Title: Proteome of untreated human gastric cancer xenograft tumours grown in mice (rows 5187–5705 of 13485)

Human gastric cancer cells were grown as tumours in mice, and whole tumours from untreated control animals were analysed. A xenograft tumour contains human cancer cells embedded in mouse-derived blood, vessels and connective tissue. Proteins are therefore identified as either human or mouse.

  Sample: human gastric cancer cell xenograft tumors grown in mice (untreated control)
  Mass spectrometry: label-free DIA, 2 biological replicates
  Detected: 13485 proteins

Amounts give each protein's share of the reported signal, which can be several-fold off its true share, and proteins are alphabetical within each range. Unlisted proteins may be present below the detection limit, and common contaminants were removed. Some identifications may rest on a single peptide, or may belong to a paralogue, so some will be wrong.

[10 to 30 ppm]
Symbol,Matched species
AATF,Homo sapiens
Abca1,Mus musculus
ABHD5,Homo sapiens
ABLIM3,Homo sapiens
Acaa1a,Mus musculus
Acad9,Mus musculus
ACAP2,Homo sapiens
Aco1,Mus musculus
Acot9,Mus musculus
ADAM9,Homo sapiens
ADPGK,Homo sapiens
Ahdc1,Mus musculus
AHR,Homo sapiens
AK6,Homo sapiens
ALAS1,Homo sapiens
Aldh4a1,Mus musculus
ALG6,Homo sapiens
ALG9,Homo sapiens
ALKBH8,Homo sapiens
AMOTL2,Homo sapiens
AMPD3,Homo sapiens
Ankrd2,Mus musculus
ANKRD40,Homo sapiens
ANTXR1,Homo sapiens
Ap3b1,Mus musculus
AP5B1,Homo sapiens
APOBEC3C,Homo sapiens
Apom,Mus musculus
Arhgap18,Mus musculus
Arhgap26,Mus musculus
Arhgap27,Mus musculus
Arhgef6,Mus musculus
As3mt,Mus musculus
ASCC2,Homo sapiens
ASDURF,Homo sapiens
ASH2L,Homo sapiens
ASXL2,Homo sapiens
Atl3,Mus musculus
ATP11C,Homo sapiens
ATP1B1,Homo sapiens
ATP5MK,Homo sapiens
ATP6V0A2,Homo sapiens
ATP6V1F,Homo sapiens
AVL9,Homo sapiens
Bcap29,Mus musculus
BCKDK,Homo sapiens
BCS1L,Homo sapiens
BID,Homo sapiens
BIRC5,Homo sapiens
BORCS5,Homo sapiens
BRD2,Homo sapiens
BRD8,Homo sapiens
BSDC1,Homo sapiens
BUD13,Homo sapiens
C15orf40,Homo sapiens
C19orf53,Homo sapiens
C1D,Homo sapiens
C1GALT1,Homo sapiens
C5orf24,Homo sapiens
Calm4,Mus musculus
CAMSAP1,Homo sapiens
CARNMT1,Homo sapiens
Cast,Mus musculus
Cavin3,Mus musculus
Cbr1,Mus musculus
CCDC167,Homo sapiens
CCDC71L,Homo sapiens
CCDC9,Homo sapiens
Cct4,Mus musculus
CD276,Homo sapiens
Cd300a,Mus musculus
Cdh13,Mus musculus
CDK4,Homo sapiens
CDK5RAP1,Homo sapiens
Cdv3,Mus musculus
CENPF,Homo sapiens
CENPW,Homo sapiens
CHD1L,Homo sapiens
CHD3,Homo sapiens
CHEK1,Homo sapiens
CHFR,Homo sapiens
CIAO2A,Homo sapiens
CIP2A,Homo sapiens
CKB,Homo sapiens
Clec10a,Mus musculus
CLU,Homo sapiens
CMSS1,Homo sapiens
CMTM6,Homo sapiens
CNOT10,Homo sapiens
COG1,Homo sapiens
COG7,Homo sapiens
COIL,Homo sapiens
Col6a6,Mus musculus
COMMD1,Homo sapiens
Comt,Mus musculus
Copb1,Mus musculus
COQ6,Homo sapiens
Coro1c,Mus musculus
COX6A1,Homo sapiens
CPAP,Homo sapiens
Cpn1,Mus musculus
Cpsf3,Mus musculus
CRYL1,Homo sapiens
CTDSPL2,Homo sapiens
CTNNAL1,Homo sapiens
Ctu1,Mus musculus
CTU1,Homo sapiens
CWC27,Homo sapiens
Cyba,Mus musculus
CYBC1,Homo sapiens
CYLD,Homo sapiens
DBR1,Homo sapiens
DCAKD,Homo sapiens
DCP1A,Homo sapiens
Dcps,Mus musculus
DDHD2,Homo sapiens
Ddt,Mus musculus
Ddx1,Mus musculus
DDX10,Homo sapiens
Ddx19a,Mus musculus
DDX20,Homo sapiens
DDX3Y,Homo sapiens
DECR2,Homo sapiens
DENND5A,Homo sapiens
DERPC,Homo sapiens
DGLUCY,Homo sapiens
Dglucy,Mus musculus
DHRS13,Homo sapiens
DHRS7B,Homo sapiens
DHX32,Homo sapiens
DHX37,Homo sapiens
Diaph1,Mus musculus
Dlat,Mus musculus
Dlst,Mus musculus
Dmtn,Mus musculus
DMXL2,Homo sapiens
Dnpep,Mus musculus
DOCK2,Homo sapiens
DOHH,Homo sapiens
DSN1,Homo sapiens
DTD1,Homo sapiens
DUSP12,Homo sapiens
EARS2,Homo sapiens
Echs1,Mus musculus
Eci1,Mus musculus
EDC3,Homo sapiens
EEF1AKMT2,Homo sapiens
EEFSEC,Homo sapiens
Elmo1,Mus musculus
Emilin2,Mus musculus
ERCC3,Homo sapiens
ERI3,Homo sapiens
ERLEC1,Homo sapiens
F11R,Homo sapiens
Fahd1,Mus musculus
Fam162a,Mus musculus
FBXO22,Homo sapiens
Fbxw8,Mus musculus
Fcgr4,Mus musculus
Fhl1,Mus musculus
FHOD3,Homo sapiens
FIS1,Homo sapiens
FRMD4A,Homo sapiens
FUCA2,Homo sapiens
G3bp1,Mus musculus
GABPA,Homo sapiens
Galnt7,Mus musculus
Gars1,Mus musculus
GCFC2,Homo sapiens
GCSH,Homo sapiens
GDAP1,Homo sapiens
GDE1,Homo sapiens
GEMIN2,Homo sapiens
GFOD1,Homo sapiens
Gga1,Mus musculus
GINS2,Homo sapiens
GIT2,Homo sapiens
Glod4,Mus musculus
Glrx3,Mus musculus
GNA12,Homo sapiens
Gnl3,Mus musculus
Golga2,Mus musculus
GOLM1,Homo sapiens
Golph3l,Mus musculus
Gpihbp1,Mus musculus
GRN,Homo sapiens
Gsdmd,Mus musculus
GTF2H2,Homo sapiens
GTPBP8,Homo sapiens
GUF1,Homo sapiens
GUK1,Homo sapiens
Gzmb,Mus musculus
Hacd3,Mus musculus
HACL1,Homo sapiens
Hal,Mus musculus
HARS2,Homo sapiens
HEATR6,Homo sapiens
HECTD3,Homo sapiens
Hexa,Mus musculus
Hip1,Mus musculus
Hist1h2af,Mus musculus
HJURP,Homo sapiens
Hk1,Mus musculus
HMGCR,Homo sapiens
Hmgn5,Mus musculus
Hnrnpab,Mus musculus
Hnrnpd,Mus musculus
Hsd17b11,Mus musculus
IFI30,Homo sapiens
Ifit1,Mus musculus
Ifit2,Mus musculus
IFITM2,Homo sapiens
IGHV3-64D,Homo sapiens
IL18R1,Homo sapiens
ILK,Homo sapiens
Immt,Mus musculus
Inpp1,Mus musculus
INPP5B,Homo sapiens
INTS12,Homo sapiens
INTS14,Homo sapiens
INTS3,Homo sapiens
INTS7,Homo sapiens
IRF2BP2,Homo sapiens
Isoc1,Mus musculus
Jak3,Mus musculus
KAT7,Homo sapiens
KDM1B,Homo sapiens
KDM4B,Homo sapiens
KEAP1,Homo sapiens
Khdrbs1,Mus musculus
KIF21A,Homo sapiens
KIFC1,Homo sapiens
KMT2E,Homo sapiens
KTI12,Homo sapiens
L3MBTL3,Homo sapiens
Lama5,Mus musculus
Lamtor3,Mus musculus
LARP4B,Homo sapiens
LCMT1,Homo sapiens
LIMD1,Homo sapiens
LIMK1,Homo sapiens
Lmf2,Mus musculus
Loxl1,Mus musculus
LRP10,Homo sapiens
LRP11,Homo sapiens
Lrpprc,Mus musculus
LRRC8A,Homo sapiens
LSM14A,Homo sapiens
LYSMD2,Homo sapiens
LZTS2,Homo sapiens
MAGI1,Homo sapiens
MAN1A2,Homo sapiens
Man2a1,Mus musculus
MAPKAP1,Homo sapiens
Mars1,Mus musculus
MCCC1,Homo sapiens
MCCC2,Homo sapiens
Mcm5,Mus musculus
Mcm6,Mus musculus
MED30,Homo sapiens
MED9,Homo sapiens
MEN1,Homo sapiens
Mesd,Mus musculus
METTL21A,Homo sapiens
MFN1,Homo sapiens
Mgp,Mus musculus
MIB1,Homo sapiens
MICALL1,Homo sapiens
MLLT1,Homo sapiens
MOCS3,Homo sapiens
Mogs,Mus musculus
MORC2,Homo sapiens
MPHOSPH6,Homo sapiens
Mpo,Mus musculus
MPP1,Homo sapiens
Mre11,Mus musculus
MRPL16,Homo sapiens
MRPL2,Homo sapiens
MRPL28,Homo sapiens
MRPL42,Homo sapiens
MRPL50,Homo sapiens
MRPS14,Homo sapiens
MRPS15,Homo sapiens
MTG1,Homo sapiens
Mthfd1,Mus musculus
Mthfd1l,Mus musculus
MTHFR,Homo sapiens
MTM1,Homo sapiens
MTMR14,Homo sapiens
Mtnd5,Mus musculus
MTRES1,Homo sapiens
MUL1,Homo sapiens
MYBPC1,Homo sapiens
MYH8,Homo sapiens
MYO5A,Homo sapiens
Myoz1,Mus musculus
NAA38,Homo sapiens
NAA40,Homo sapiens
Napa,Mus musculus
Nat2,Mus musculus
NCAPD3,Homo sapiens
Ncstn,Mus musculus
NCSTN,Homo sapiens
Ndrg1,Mus musculus
Ndufa2,Mus musculus
Ndufc2,Mus musculus
Ndufv2,Mus musculus
NECTIN1,Homo sapiens
NEK1,Homo sapiens
Nes,Mus musculus
Nherf1,Mus musculus
Niban2,Mus musculus
Nipsnap2,Mus musculus
NOA1,Homo sapiens
NOL10,Homo sapiens
Nop56,Mus musculus
Npl,Mus musculus
NQO2,Homo sapiens
NR2C2,Homo sapiens
NR2C2AP,Homo sapiens
Nr3c1,Mus musculus
NR3C1,Homo sapiens
NSD3,Homo sapiens
Nudc,Mus musculus
NUSAP1,Homo sapiens
OARD1,Homo sapiens
Oas3,Mus musculus
ORC2,Homo sapiens
ORC3,Homo sapiens
Osgep,Mus musculus
OSTF1,Homo sapiens
P06330,Mus musculus
PACC1,Homo sapiens
Pacsin2,Mus musculus
PACSIN3,Homo sapiens
Palm,Mus musculus
PALS1,Homo sapiens
PARG,Homo sapiens
PCCA,Homo sapiens
PCF11,Homo sapiens
PDPK1,Homo sapiens
PEDS1,Homo sapiens
PEX3,Homo sapiens
Pgls,Mus musculus
Pglyrp2,Mus musculus
Pgm2,Mus musculus
Pgm2l1,Mus musculus
PHF14,Homo sapiens
PHF8,Homo sapiens
PHLDA2,Homo sapiens
Pi4ka,Mus musculus
Pld5,Mus musculus
PLEKHG5,Homo sapiens
Plxnb2,Mus musculus
POLB,Homo sapiens
POLR1A,Homo sapiens
PPFIA1,Homo sapiens
PPP1R10,Homo sapiens
Ppp4r3b,Mus musculus
PRCC,Homo sapiens
Prkcd,Mus musculus
PRSS23,Homo sapiens
Prxl2b,Mus musculus
Psmb5,Mus musculus
PSME4,Homo sapiens
PTCD2,Homo sapiens
PTDSS1,Homo sapiens
PTEN,Homo sapiens
Ptpn1,Mus musculus
Ptpn18,Mus musculus
PTPN2,Homo sapiens
Ptx3,Mus musculus
QTRT1,Homo sapiens
Rab34,Mus musculus
RAB3D,Homo sapiens
RABGAP1L,Homo sapiens
RAI1,Homo sapiens
Rasal3,Mus musculus
RBM45,Homo sapiens
RBM5,Homo sapiens
Rfc1,Mus musculus
RHOF,Homo sapiens
RIF1,Homo sapiens
RIMOC1,Homo sapiens
Rin2,Mus musculus
RINT1,Homo sapiens
RNF40,Homo sapiens
ROGDI,Homo sapiens
RPF1,Homo sapiens
RPP38,Homo sapiens
RRP1B,Homo sapiens
RRP7A,Homo sapiens
RTF2,Homo sapiens
RTKN,Homo sapiens
Rtn2,Mus musculus
Sae1,Mus musculus
Samd9l,Mus musculus
SCAF11,Homo sapiens
Scpep1,Mus musculus
SDAD1,Homo sapiens
SDC4,Homo sapiens
SEC24B,Homo sapiens
Sec31a,Mus musculus
SELENOK,Homo sapiens
SELENOO,Homo sapiens
Selenos,Mus musculus
Serpina3m,Mus musculus
Serpinf1,Mus musculus
SETD7,Homo sapiens
SFXN5,Homo sapiens
Sh3pxd2b,Mus musculus
SIAE,Homo sapiens
Sirpa,Mus musculus
SLC16A1,Homo sapiens
Slc25a1,Mus musculus
SLC25A29,Homo sapiens
SLC30A1,Homo sapiens
SLC35E1,Homo sapiens
SLC39A10,Homo sapiens
SLC39A7,Homo sapiens
Slc44a2,Mus musculus
SLC52A2,Homo sapiens
Smad4,Mus musculus
Smarca2,Mus musculus
SMARCD1,Homo sapiens
SMG9,Homo sapiens
SMIM12,Homo sapiens
SMN1,Homo sapiens
Snca,Mus musculus
SNX18,Homo sapiens
Sod2,Mus musculus
SORBS1,Homo sapiens
Sorbs2,Mus musculus
Sord,Mus musculus
SPIN1,Homo sapiens
Spr,Mus musculus
SPTLC3,Homo sapiens
SRA1,Homo sapiens
SRCAP,Homo sapiens
Srp14,Mus musculus
Srrm2,Mus musculus
STX10,Homo sapiens
Stx5,Mus musculus
STX6,Homo sapiens
SUGP1,Homo sapiens
SURF6,Homo sapiens
SUSD5,Homo sapiens
SYDE1,Homo sapiens
Taf11,Mus musculus
TAF2,Homo sapiens
TAF9,Homo sapiens
TAOK2,Homo sapiens
Tap2,Mus musculus
Tars1,Mus musculus
Tbca,Mus musculus
TBCC,Homo sapiens
Tcea1,Mus musculus
TCEAL4,Homo sapiens
TDRD3,Homo sapiens
TEDC1,Homo sapiens
THOC5,Homo sapiens
TIA1,Homo sapiens
TICAM1,Homo sapiens
TIMM17A,Homo sapiens
TIMM21,Homo sapiens
TK2,Homo sapiens
TMEM128,Homo sapiens
TMEM165,Homo sapiens
TMEM201,Homo sapiens
TMEM209,Homo sapiens
TMEM223,Homo sapiens
TMEM87B,Homo sapiens
TMEM94,Homo sapiens
TNXB,Homo sapiens
Tpr,Mus musculus
TRADD,Homo sapiens
Tradd,Mus musculus
TRAPPC12,Homo sapiens
TRAPPC13,Homo sapiens
TRIM5,Homo sapiens
TRMT2A,Homo sapiens
TRMT61A,Homo sapiens
TRUB2,Homo sapiens
TSR2,Homo sapiens
TTC38,Homo sapiens
Ttc39b,Mus musculus
TTI2,Homo sapiens
TTPAL,Homo sapiens
TUT4,Homo sapiens
Txnrd1,Mus musculus
TYW1,Homo sapiens
UBR3,Homo sapiens
UCKL1,Homo sapiens
Ugt1a7,Mus musculus
UGT2B11/UGT2B7/UGT2B10,Homo sapiens
ULBP2,Homo sapiens
UPF3A,Homo sapiens
Uqcrq,Mus musculus
USP19,Homo sapiens
USP22,Homo sapiens
USP30,Homo sapiens
UTP11,Homo sapiens
VCPKMT,Homo sapiens
VMP1,Homo sapiens
VPS11,Homo sapiens
VPS52,Homo sapiens
VWA8,Homo sapiens
WDCP,Homo sapiens
WDR19,Homo sapiens
WDR74,Homo sapiens
WDR91,Homo sapiens
XPNPEP3,Homo sapiens
Ybx3,Mus musculus
YIPF6,Homo sapiens
ZCCHC9,Homo sapiens
ZDHHC13,Homo sapiens
Znf276,Mus musculus
ZNF593,Homo sapiens
ZSCAN18,Homo sapiens